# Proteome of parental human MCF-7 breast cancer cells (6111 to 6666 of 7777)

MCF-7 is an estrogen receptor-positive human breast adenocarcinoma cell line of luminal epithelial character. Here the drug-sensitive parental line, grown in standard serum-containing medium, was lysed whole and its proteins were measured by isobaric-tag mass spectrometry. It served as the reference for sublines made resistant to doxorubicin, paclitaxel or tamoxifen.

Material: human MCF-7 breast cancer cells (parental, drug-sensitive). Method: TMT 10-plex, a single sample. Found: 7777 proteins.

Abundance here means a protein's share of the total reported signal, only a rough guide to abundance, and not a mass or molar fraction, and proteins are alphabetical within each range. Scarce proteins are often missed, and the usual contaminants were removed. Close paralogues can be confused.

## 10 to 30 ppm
ADAMTS19 A disintegrin and metalloproteinase with thrombospondin motifs 19
AP1AR AP-1 complex-associated regulatory protein
APOE Apolipoprotein E
ARHGAP29 Rho GTPase-activating protein 29
ASXL1 Polycomb group protein ASXL1
ATAD3B ATPase family AAA domain-containing protein 3B
C1orf198 Uncharacterized protein C1orf198
C3orf33 Protein C3orf33
CAPN5 Calpain-5
CBFA2T2 Protein CBFA2T2
CCN2 CCN family member 2
CES2 Cocaine esterase
CLN3 Battenin
CLN8 Protein CLN8
CLSTN1 Calsyntenin-1
CLYBL Citramalyl-CoA lyase, mitochondrial
CTNNAL1 Alpha-catulin
DCAF6 DDB1- and CUL4-associated factor 6
DENND10 DENN domain-containing protein 10
DVL2 Segment polarity protein dishevelled homolog DVL-2
EFR3B Protein EFR3 homolog B
ELAPOR2 Endosome/lysosome-associated apoptosis and autophagy regulator family member 2
EPHA1 Ephrin type-A receptor 1
ESCO1 N-acetyltransferase ESCO1
EXOG Nuclease EXOG, mitochondrial
FAR2 Fatty acyl-CoA reductase 2
FBXO38 F-box only protein 38
FEM1B Protein fem-1 homolog B
FITM2 Acyl-coenzyme A diphosphatase FITM2
GALNT10 Polypeptide N-acetylgalactosaminyltransferase 10
GCAT 2-amino-3-ketobutyrate coenzyme A ligase, mitochondrial
HES1 Transcription factor HES-1
HIF1AN Hypoxia-inducible factor 1-alpha inhibitor
HYCC2 Hyccin 2
IFNGR1 Interferon gamma receptor 1
IL6ST Interleukin-6 receptor subunit beta
ING3 Inhibitor of growth protein 3
INO80E INO80 complex subunit E
IREB2 Iron-responsive element-binding protein 2
KDM4B Lysine-specific demethylase 4B
KIAA0513 Uncharacterized protein KIAA0513
KLHL11 Kelch-like protein 11
KSR1 Kinase suppressor of Ras 1
LENG9 Leukocyte receptor cluster member 9
LMX1B LIM homeobox transcription factor 1-beta
LRRC8C Volume-regulated anion channel subunit LRRC8C
LYN Tyrosine-protein kinase Lyn
MAFG Transcription factor MafG
MITD1 MIT domain-containing protein 1
MOSPD1 Motile sperm domain-containing protein 1
MRC2 C-type mannose receptor 2
MRGBP MRG/MORF4L-binding protein
MRM1 rRNA methyltransferase 1, mitochondrial
MTMR10 Myotubularin-related protein 10
MTMR12 Myotubularin-related protein 12
MXRA7 Matrix-remodeling-associated protein 7
NME7 Nucleoside diphosphate kinase homolog 7
NR3C1 Glucocorticoid receptor
PACS2 Phosphofurin acidic cluster sorting protein 2
PEAK1 Inactive tyrosine-protein kinase PEAK1
PEX2 Peroxisome biogenesis factor 2
PFKFB2 6-phosphofructo-2-kinase/fructose-2,6-bisphosphatase 2
PHKA1 Phosphorylase b kinase regulatory subunit
PHLDA3 Pleckstrin homology-like domain family A member 3
PPIAL4A Peptidyl-prolyl cis-trans isomerase A-like 4A
PPM1F Protein phosphatase 1F
PRR14L Protein PRR14L
PTER N-acetyltaurine hydrolase
RAB3IP Rab-3A-interacting protein
REV3L DNA polymerase zeta catalytic subunit
RNASEH2C Ribonuclease H2 subunit C
SEC14L2 SEC14-like 2 (S. cerevisiae), isoform CRA_c
SH3BGRL3 SH3 domain-binding glutamic acid-rich-like protein 3
SOWAHC Ankyrin repeat domain-containing protein SOWAHC
SPIN2B Spindlin-2B
STXBP4 Syntaxin-binding protein 4
SYF2 Pre-mRNA-splicing factor SYF2
TAX1BP3 Tax1-binding protein 3
TFAP2C Transcription factor AP-2 gamma
TFF1 Trefoil factor 1
TMEM263 Transmembrane protein 263
TMEM39A Transmembrane protein 39A
TMUB1 Transmembrane and ubiquitin-like domain-containing protein 1
TTC39B Tetratricopeptide repeat protein 39B
UGGT2 UDP-glucose:glycoprotein glucosyltransferase 2
UNG Uracil-DNA glycosylase
UPRT Uracil phosphoribosyltransferase homolog
V9GYY5 Nucleolar protein 12
ZCCHC3 Zinc finger CCHC domain-containing protein 3
ZDHHC7 Palmitoyltransferase ZDHHC7
ZFYVE26 Zinc finger FYVE domain-containing protein 26
ZNF117 Zinc finger protein 117
ZNF276 Zinc finger protein 276
ZNF703 Zinc finger protein 703

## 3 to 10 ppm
A0A1B0GVF1 Uncharacterized protein
AASS Alpha-aminoadipic semialdehyde synthase, mitochondrial
ABHD18 Protein ABHD18
ABL2 Tyrosine-protein kinase ABL2
ACACB Acetyl-CoA carboxylase 2
ADARB1 Double-stranded RNA-specific editase 1
ADGRG6 Adhesion G-protein coupled receptor G6
AGFG2 Arf-GAP domain and FG repeat-containing protein 2
AKAP5 A-kinase anchor protein 5
ALAS1 5-aminolevulinate synthase, non-specific, mitochondrial
ALG12 Dol-P-Man:Man(7)GlcNAc(2)-PP-Dol alpha-1,6-mannosyltransferase
ALS2 Alsin
AMOTL2 Angiomotin-like protein 2
ANGEL2 Protein angel homolog 2
ANKRD20A1 Ankyrin repeat domain-containing protein 20A1
ANKRD26 Ankyrin repeat domain-containing protein 26
AP5B1 AP-5 complex subunit beta-1
APBB2 Amyloid-beta A4 precursor protein-binding family B member 2
APH1A Gamma-secretase subunit APH-1A
APOBEC3B DNA dC->dU-editing enzyme APOBEC-3B
ARHGAP18 Rho GTPase-activating protein 18
ARHGAP32 Rho GTPase-activating protein 32
ARPIN Arpin
ARVCF Armadillo repeat protein deleted in velo-cardio-facial syndrome
ASB7 Ankyrin repeat and SOCS box protein 7
ASPM Abnormal spindle-like microcephaly-associated protein
ASTE1 Asteroid homolog 1 (Drosophila), isoform CRA_c
ATP13A2 Polyamine-transporting ATPase 13A2
ATP2A1 Sarcoplasmic/endoplasmic reticulum calcium ATPase 1
AXL Tyrosine-protein kinase receptor UFO
B3GALNT1 UDP-GalNAc:beta-1,3-N-acetylgalactosaminyltransferase 1
B3GALT5 Hexosyltransferase
B3GLCT Beta-1,3-glucosyltransferase
BAD Bcl2-associated agonist of cell death
BAMBI BMP and activin membrane-bound inhibitor homolog
BCL2L11 Bcl-2-like protein 11
BLZF1 Golgin-45
BORCS6 BLOC-1-related complex subunit 6
BPGM Bisphosphoglycerate mutase
BPIFB1 BPI fold-containing family B member 1
BTBD2 BTB/POZ domain-containing protein 2
C15orf40 UPF0235 protein C15orf40
C18orf21 UPF0711 protein C18orf21
C1orf50 Uncharacterized protein C1orf50
C2orf69 Mitochondrial protein C2orf69
CABLES1 CDK5 and ABL1 enzyme substrate 1
CADM4 Cell adhesion molecule 4
CAMK1D Calcium/calmodulin-dependent protein kinase type 1D
CAND2 Cullin-associated NEDD8-dissociated protein 2
CAPN15 Calpain-15
CARD10 Caspase recruitment domain-containing protein 10
CASP4 Caspase-4
CCDC9B Coiled-coil domain-containing protein 9B
CCNA2 Cyclin-A2
CD274 Programmed cell death 1 ligand 1
CDCA2 Cell division cycle-associated protein 2
CDK6 Cyclin-dependent kinase 6
CENPM Centromere protein M
CEP250 Centrosome-associated protein CEP250
CEP76 Centrosomal protein of 76 kDa
CEP78 Centrosomal protein of 78 kDa
CEP85 Centrosomal protein of 85 kDa
CEPT1 Choline/ethanolaminephosphotransferase 1
CERS5 Ceramide synthase 5
CFAP418 Cilia- and flagella-associated protein 418
CHKA Choline kinase alpha
CHMP4A Charged multivesicular body protein 4a
CHSY1 Chondroitin sulfate synthase 1
CLIC2 Chloride intracellular channel protein 2
CMTM4 CKLF-like MARVEL transmembrane domain-containing protein 4
COA1 Cytochrome c oxidase assembly factor 1 homolog
COL6A1 Collagen alpha-1(VI) chain
COMMD6 COMM domain-containing protein 6
COP1 E3 ubiquitin-protein ligase COP1
CPLANE1 Ciliogenesis and planar polarity effector 1
CRCP DNA-directed RNA polymerase III subunit RPC9
CROCC2 Ciliary rootlet coiled-coil protein 2
CRY1 Cryptochrome-1
CT83 Kita-kyushu lung cancer antigen 1
CTH Cystathionine gamma-lyase
CXorf38 Uncharacterized protein CXorf38
CYB5R4 Cytochrome b5 reductase 4
DAPK3 Death-associated protein kinase 3
DCLRE1B 5' exonuclease Apollo
DCTN6 Dynactin subunit 6
DCUN1D3 DCN1-like protein 3
DEPTOR DEP domain-containing mTOR-interacting protein
DGAT1 Diacylglycerol O-acyltransferase 1
DHDDS Ditrans,polycis-polyprenyl diphosphate synthase ((2E,6E)-farnesyldiphosphate specific)
DHX32 Putative pre-mRNA-splicing factor ATP-dependent RNA helicase DHX32
DMD Dystrophin
DNAJA4 DnaJ homolog subfamily A member 4
DNAJC12 DnaJ homolog subfamily C member 12
DNASE1L1 Deoxyribonuclease-1-like 1
DOCK1 Dedicator of cytokinesis protein 1
DOHH Deoxyhypusine hydroxylase
DTNB Dystrobrevin
DTWD1 tRNA-uridine aminocarboxypropyltransferase 1
DTX3 Probable E3 ubiquitin-protein ligase DTX3
DYNC2I2 Cytoplasmic dynein 2 intermediate chain 2
DYNLT1 Dynein light chain Tctex-type 1
DYNLT3 Dynein light chain Tctex-type 3
E4F1 Transcription factor E4F1
E9PRC5 Uncharacterized protein
EAF1 ELL-associated factor 1
EAPP E2F-associated phosphoprotein
EFCAB14 EF-hand calcium-binding domain-containing protein 14
EHD3 EH domain-containing protein 3
ELP5 Elongator complex protein 5
ENOSF1 L-fuconate dehydratase
ENTR1 Endosome-associated-trafficking regulator 1
EOGT EGF domain-specific O-linked N-acetylglucosamine transferase
EPC1 Enhancer of polycomb homolog 1
EPHA4 Ephrin type-A receptor 4
EPN3 Epsin-3
ERCC1 DNA excision repair protein ERCC-1
ERCC5 DNA repair protein-complementing XP-G cells
ERF ETS domain-containing transcription factor ERF
ETS1 Protein C-ets-1
ETV3 ETS translocation variant 3
ETV6 Transcription factor ETV6
EXT1 Exostosin-1
EXT2 Exostosin-2
EYA3 Protein phosphatase EYA3
F13A1 Coagulation factor XIII A chain
FADS3 Fatty acid desaturase 3
FAM111A Serine protease FAM111A
FAM133B Protein FAM133B
FAM174B Membrane protein FAM174B
FAM185A Protein FAM185A
FAM83D Chromosome 20 open reading frame 129
FANCA Fanconi anemia group A protein
FANCB Fanconi anemia group B protein
FASTKD3 FAST kinase domain-containing protein 3, mitochondrial
FBXL17 F-box/LRR-repeat protein 17
FBXO30 F-box only protein 30
FGFR1OP2 FGFR1 oncogene partner 2
FOSL2 Fos-related antigen 2
FOXP1 Forkhead box P1, isoform CRA_g
FXYD3 FXYD domain-containing ion transport regulator 3
GABPB1 GA-binding protein subunit beta-1
GATD1 Glutamine amidotransferase-like class 1 domain-containing protein 1
GFPT2 Glutamine--fructose-6-phosphate aminotransferase [isomerizing] 2
GLB1L2 Beta-galactosidase-1-like protein 2
GMNN Geminin
GNPTG N-acetylglucosamine-1-phosphotransferase subunit gamma
GPX1 Glutathione peroxidase 1
GTF2IRD1 General transcription factor II-I repeat domain-containing protein 1
HABP4 Intracellular hyaluronan-binding protein 4
HAGHL Hydroxyacylglutathione hydrolase-like protein
HAUS8 HAUS augmin-like complex subunit 8
HERPUD1 Homocysteine-responsive endoplasmic reticulum-resident ubiquitin-like domain member 1 protein
HIPK1 Homeodomain-interacting protein kinase 1
HOMEZ Homeobox and leucine zipper protein Homez
HSPA12A Heat shock 70 kDa protein 12A
HTRA1 Serine protease HTRA1
HUS1 Checkpoint protein HUS1
HYI Putative hydroxypyruvate isomerase
IFRD2 Interferon-related developmental regulator 2
IFT81 Intraflagellar transport protein 81 homolog
IL1RAP Interleukin-1 receptor accessory protein
IL27RA Interleukin-27 receptor subunit alpha
INTS14 Integrator complex subunit 14
IRAK4 Interleukin-1 receptor-associated kinase 4
JADE3 Protein Jade-3
K7EQZ3 BPTI/Kunitz inhibitor domain-containing protein
KANSL1 KAT8 regulatory NSL complex subunit 1
KANSL3 KAT8 regulatory NSL complex subunit 3
KBTBD2 Kelch repeat and BTB domain-containing protein 2
KCNAB2 Voltage-gated potassium channel subunit beta-2
KCTD1 BTB/POZ domain-containing protein KCTD1
KCTD12 BTB/POZ domain-containing protein KCTD12
KDF1 Keratinocyte differentiation factor 1
KHDRBS3 KH domain-containing, RNA-binding, signal transduction-associated protein 3
KIF1A Kinesin-like protein KIF1A
KLC3 Kinesin light chain 3
KLHL22 Kelch-like protein 22
KLHL26 Kelch-like protein 26
KLHL7 Kelch-like protein 7
KMO Kynurenine 3-monooxygenase
KRT19 Keratin, type I cytoskeletal 19
KXD1 KxDL motif-containing protein 1
LAMA1 Laminin subunit alpha-1
LATS1 Serine/threonine-protein kinase LATS1
LIMD1 LIM domain-containing protein 1
LIMD2 LIM domain-containing protein 2
LPGAT1 Acyl-CoA:lysophosphatidylglycerol acyltransferase 1
LPIN2 Phosphatidate phosphatase LPIN2
LRP1 Prolow-density lipoprotein receptor-related protein 1
LRRC14 Leucine-rich repeat-containing protein 14
LRRC20 Leucine-rich repeat-containing protein 20
LRRC42 Leucine-rich repeat-containing protein 42
LTBP1 Latent-transforming growth factor beta-binding protein 1
LTBR Tumor necrosis factor receptor superfamily member 3
MANEAL Glycoprotein endo-alpha-1,2-mannosidase-like protein
MAP2K6 Dual specificity mitogen-activated protein kinase kinase 6
MAP3K11 Mitogen-activated protein kinase kinase kinase 11
MAP3K2 Mitogen-activated protein kinase kinase kinase 2
MAPRE2 Microtubule-associated protein RP/EB family member 2
MARCHF6 E3 ubiquitin-protein ligase MARCHF6
MARF1 Meiosis regulator and mRNA stability factor 1
MB21D2 Nucleotidyltransferase MB21D2
MBIP MAP3K12-binding inhibitory protein 1
MBOAT2 Membrane-bound glycerophospholipid O-acyltransferase 2
MED21 Mediator of RNA polymerase II transcription subunit 21
MED28 Mediator of RNA polymerase II transcription subunit 28
MEF2D Myocyte-specific enhancer factor 2D
MEX3A RNA-binding protein MEX3A
MFSD3 Major facilitator superfamily domain-containing protein 3
MICOS13 MICOS complex subunit MIC13
MIEF2 Mitochondrial dynamics protein MID49
MIGA1 Mitoguardin 1
MINDY1 Ubiquitin carboxyl-terminal hydrolase MINDY-1
MINDY3 Ubiquitin carboxyl-terminal hydrolase MINDY-3
MKRN1 E3 ubiquitin-protein ligase makorin-1
MLLT1 Protein ENL
MMP14 Matrix metalloproteinase-14
MOB2 MOB kinase activator 2
MOCOS Molybdenum cofactor sulfurase
MPDZ Multiple PDZ domain protein
MRFAP1 MORF4 family-associated protein 1
MRM2 rRNA methyltransferase 2, mitochondrial
MTFP1 Mitochondrial fission process protein 1
MTIF3 Translation initiation factor IF-3, mitochondrial
MTMR2 Phosphatidylinositol-3,5-bisphosphate 3-phosphatase
MTMR9 Myotubularin-related protein 9
MTRR Methionine synthase reductase
MTUS1 Microtubule-associated tumor suppressor 1
MUC2 Mucin-2
MYADM Myeloid-associated differentiation marker
MYL6B Myosin light chain 6B
MYNN Myoneurin
MYO9A Unconventional myosin-IXa
NAA38 N-alpha-acetyltransferase 38, NatC auxiliary subunit
NAA40 N-alpha-acetyltransferase 40
NAAA N-acylethanolamine-hydrolyzing acid amidase
NAGPA N-acetylglucosamine-1-phosphodiester alpha-N-acetylglucosaminidase
NANP N-acylneuraminate-9-phosphatase
NBEAL1 Neurobeachin-like protein 1
NCOA6 Nuclear receptor coactivator 6
NDE1 Nuclear distribution protein nudE homolog 1
NECAB1 N-terminal EF-hand calcium-binding protein 1
NEK4 Serine/threonine-protein kinase Nek4
NEK6 Serine/threonine-protein kinase Nek6
NFATC2 Nuclear factor of activated T-cells, cytoplasmic 2
NFKBIE NF-kappa-B inhibitor epsilon
NFX1 Transcriptional repressor NF-X1
NID1 Nidogen-1
NME4 Nucleoside diphosphate kinase
NOL3 Nucleolar protein 3
NOL4L Nucleolar protein 4-like
NPRL3 GATOR1 complex protein NPRL3
NR0B1 Nuclear receptor subfamily 0 group B member 1
NRBF2 Nuclear receptor-binding factor 2
NRCAM Neuronal cell adhesion molecule
NRF1 Nuclear respiratory factor 1
NRSN2 Neurensin-2
NT5C 5'(3')-deoxyribonucleotidase, cytosolic type
NT5C3B 7-methylguanosine phosphate-specific 5'-nucleotidase
NTAN1 Protein N-terminal asparagine amidohydrolase
NUB1 NEDD8 ultimate buster 1
NUDT14 Uridine diphosphate glucose pyrophosphatase NUDT14
NUDT15 Nucleotide triphosphate diphosphatase NUDT15
NUDT16 U8 snoRNA-decapping enzyme
NUMBL Numb-like protein
NUS1 Dehydrodolichyl diphosphate synthase complex subunit NUS1
OPHN1 Oligophrenin-1
OPTN Optineurin
OSBPL3 Oxysterol-binding protein-related protein 3
PABPN1 Polyadenylate-binding protein 2
PALM3 Paralemmin-3
PAN3 PAN2-PAN3 deadenylation complex subunit PAN3
PANK3 Pantothenate kinase 3
PAPOLG Poly(A) polymerase gamma
PAQR4 Progestin and adipoQ receptor family member 4
PCDH1 Protocadherin-1
PCDH7 Protocadherin-7
PCDHB3 Protocadherin beta-3
PCMTD1 Protein-L-isoaspartate O-methyltransferase domain-containing protein 1
PDE7A High affinity 3',5'-cyclic-AMP phosphodiesterase 7A
PDXP Chronophin
PDZD11 PDZ domain-containing protein 11
PFKFB4 6-phosphofructo-2-kinase/fructose-2,6-bisphosphatase 4
PGS1 CDP-diacylglycerol--glycerol-3-phosphate 3-phosphatidyltransferase, mitochondrial
PHACTR1 Phosphatase and actin regulator 1
PHF21A PHD finger protein 21A
PHF8 Histone lysine demethylase PHF8
PIK3C2B Phosphatidylinositol-4-phosphate 3-kinase
PLEKHH3 Pleckstrin homology domain-containing family H member 3
PMM1 Phosphomannomutase 1
PMS1 PMS1 protein homolog 1
PNMA1 Paraneoplastic antigen Ma1
PNPLA2 Patatin-like phospholipase domain-containing protein 2
POLR3H DNA-directed RNA polymerase III subunit RPC8
PPCDC Phosphopantothenoylcysteine decarboxylase
PPP4R3B Serine/threonine-protein phosphatase 4 regulatory subunit 3B
PPT2 HCG1999928, isoform CRA_a
PPTC7 Protein phosphatase PTC7 homolog
PRMT2 Protein arginine N-methyltransferase 2
PROCR Endothelial protein C receptor
PROSER2 Chromosome 10 open reading frame 47, isoform CRA_b
PRR15 Proline-rich protein 15
PRR5-ARHGAP8 PRR5-ARHGAP8 readthrough
PRXL2B Prostamide/prostaglandin F synthase
PSMG3 Proteasome assembly chaperone 3
PTCD2 Pentatricopeptide repeat-containing protein 2, mitochondrial
PUDP Pseudouridine-5'-phosphatase
PYGO2 Pygopus homolog 2
R3HDM1 R3H domain-containing protein 1
RALGPS2 Ras-specific guanine nucleotide-releasing factor RalGPS2
RAP1GAP Rap1 GTPase-activating protein 1
RASA4 Ras GTPase-activating protein 4
RASSF7 Ras association domain-containing protein 7
RDH10 Retinol dehydrogenase 10
RETREG1 Reticulophagy regulator 1
RHBDD3 Rhomboid domain-containing protein 3
RHOQ Rho-related GTP-binding protein RhoQ
RILPL1 RILP-like protein 1
RIN1 Ras and Rab interactor 1
RIOK2 Serine/threonine-protein kinase RIO2
RMDN2 Regulator of microtubule dynamics protein 2
RMI1 RecQ-mediated genome instability protein 1
RNASEH1 Ribonuclease H1
RNF130 E3 ubiquitin-protein ligase RNF130
RNF170 E3 ubiquitin-protein ligase RNF170
RNF181 E3 ubiquitin-protein ligase RNF181
RNF220 E3 ubiquitin-protein ligase RNF220
RNF5 E3 ubiquitin-protein ligase RNF5
RPP21 Ribonuclease P protein subunit p21
RPP25L Ribonuclease P protein subunit p25-like protein
RPP40 Ribonuclease P protein subunit p40
RUNX1 Runt-related transcription factor 1
RUSC1 AP-4 complex accessory subunit RUSC1
SARAF Store-operated calcium entry-associated regulatory factor
SCLY Selenocysteine lyase
SEC11C Signal peptidase complex catalytic subunit SEC11
SECISBP2 Selenocysteine insertion sequence-binding protein 2
SECISBP2L Selenocysteine insertion sequence-binding protein 2-like
SENP5 Sentrin-specific protease 5
SENP6 Sentrin-specific protease 6
SERPINE1 Plasminogen activator inhibitor 1
SERPINE2 Glia-derived nexin
SETD5 Histone-lysine N-methyltransferase SETD5
SETD9 SET domain-containing protein 9
SFT2D2 Vesicle transport protein
SH2D4A SH2 domain-containing protein 4A
SH3RF1 E3 ubiquitin-protein ligase SH3RF1
SHANK2 SH3 and multiple ankyrin repeat domains protein 2
SINHCAF SIN3-HDAC complex-associated factor
SKA2 Protein FAM33A
SKA3 Spindle and kinetochore-associated protein 3
SLC12A4 Solute carrier family 12 member 4
SLC12A6 Solute carrier family 12 member 6
SLC22A5 Organic cation/carnitine transporter 2
SLC25A16 Solute carrier family 25 member 16
SLC25A33 Solute carrier family 25 member 33
SLC25A35 Solute carrier family 25 member 35
SLC27A1 Long-chain fatty acid transport protein 1
SLC35C1 GDP-fucose transporter 1
SLC38A5 Sodium-coupled neutral amino acid transporter 5
SLC38A9 Sodium-coupled neutral amino acid transporter 9
SLC7A6 Y+L amino acid transporter 2
SLC9A6 Sodium/hydrogen exchanger
SMCR8 Guanine nucleotide exchange protein SMCR8
SMYD4 Protein-lysine N-methyltransferase SMYD4
SMYD5 Protein-lysine N-trimethyltransferase SMYD5
SNUPN Snurportin-1
SNX16 Sorting nexin-16
SNX24 Sorting nexin-24
SNX33 Sorting nexin-33
SPATA31E1 Spermatogenesis-associated protein 31E1
SPICE1 Spindle and centriole-associated protein 1
SPINDOC Spindlin interactor and repressor of chromatin-binding protein
SREBF2 Sterol regulatory element-binding protein 2
SRXN1 Sulfiredoxin-1
ST3GAL1 CMP-N-acetylneuraminate-beta-galactosamide-alpha-2,3-sialyltransferase 1
STC1 Stanniocalcin-1
STC2 Stanniocalcin-2
STING1 Stimulator of interferon genes protein
STK11 Non-specific serine/threonine protein kinase
STK38L Serine/threonine-protein kinase 38-like
STX2 Syntaxin-2
SUCO SUN domain-containing ossification factor
SYNGR1 Synaptogyrin-1
SYNPO Synaptopodin
SYTL5 Synaptotagmin-like protein 5
TAB2 TGF-beta-activated kinase 1 and MAP3K7-binding protein 2
TANK TRAF family member-associated NF-kappa-B activator
TAPBPL Tapasin-related protein
TARS3 Threonyl-tRNA synthetase
TBC1D17 TBC1 domain family member 17
TEAD4 Transcriptional enhancer factor TEF-3
TFE3 Transcription factor E3
TGIF1 Homeobox protein TGIF1
TMCO6 Transmembrane and coiled-coil domain-containing protein 6
TMEM120B Transmembrane protein 120B
TMEM128 Transmembrane protein 128
TMEM131L Transmembrane protein 131-like
TMEM161B Transmembrane protein 161B
TMEM222 Transmembrane protein 222
TMEM30B Cell cycle control protein 50B
TNFRSF10A Tumor necrosis factor receptor superfamily member 10A
TOMM7 Mitochondrial import receptor subunit TOM7 homolog
TOR4A Torsin-4A
TP53 Cellular tumor antigen p53
TPRG1L Tumor protein p63-regulated gene 1-like protein
TRAPPC12 Trafficking protein particle complex subunit 12
TRIM37 E3 ubiquitin-protein ligase TRIM37
TRIM47 E3 ubiquitin-protein ligase TRIM47
TRIM58 E3 ubiquitin-protein ligase TRIM58
TTC13 Tetratricopeptide repeat protein 13
TTC33 Tetratricopeptide repeat protein 33
TTC38 Tetratricopeptide repeat protein 38
TTC39C Tetratricopeptide repeat protein 39C
TTC9 Tetratricopeptide repeat protein 9A
TTYH3 Protein tweety homolog 3
TUBB2A Tubulin beta-2A chain
TUBGCP4 Gamma-tubulin complex component 4
TXNRD3 Thioredoxin-disulfide reductase
UBAC1 Ubiquitin-associated domain-containing protein 1
UBAP1 Ubiquitin-associated protein 1
UBE2F NEDD8-conjugating enzyme UBE2F
UBE2J2 Ubiquitin-conjugating enzyme E2 J2
UBN2 Ubinuclein-2
UBP1 Upstream-binding protein 1
UBXN8 UBX domain-containing protein 8
UGT1A6 UDP-glucuronosyltransferase 1-6
UPP1 Uridine phosphorylase 1
UQCC3 Ubiquinol-cytochrome-c reductase complex assembly factor 3
URGCP Up-regulator of cell proliferation
USP12 Ubiquitin carboxyl-terminal hydrolase 12
VASN Vasorin
VHL von Hippel-Lindau disease tumor suppressor
VMP1 Vacuole membrane protein 1
VPS26C Vacuolar protein sorting-associated protein 26C
VPS37A Vacuolar protein sorting-associated protein 37A
VPS37B Vacuolar protein sorting-associated protein 37B
VPS37C Vacuolar protein sorting-associated protein 37C
VSIG10 V-set and immunoglobulin domain-containing protein 10
WDR13 WD repeat-containing protein 13
WDR45B WD repeat domain phosphoinositide-interacting protein 3
WDR54 WD repeat-containing protein 54
WDR76 WD repeat-containing protein 76
WDSUB1 WD repeat, SAM and U-box domain-containing protein 1
WLS Protein wntless homolog
WWC3 Protein WWC3
XIRP2 Xin actin-binding repeat-containing protein 2
YRDC Threonylcarbamoyl-AMP synthase
ZBTB2 Zinc finger and BTB domain-containing protein 2
ZBTB24 Zinc finger and BTB domain-containing protein 24
ZBTB41 Zinc finger and BTB domain-containing protein 41
ZC2HC1A Zinc finger C2HC domain-containing protein 1A
ZCCHC2 Zinc finger CCHC domain-containing protein 2
ZCCHC4 rRNA N(6)-adenosine-methyltransferase ZCCHC4
ZCCHC7 Zinc finger CCHC domain-containing protein 7
ZDHHC3 Palmitoyltransferase ZDHHC3
ZNF141 Zinc finger protein 141
ZNF275 Zinc finger protein 275
ZNF480 Zinc finger protein 480
ZNF625 Zinc finger protein 625
ZNF66 Putative zinc finger protein 66
ZNHIT3 Zinc finger HIT domain-containing protein 3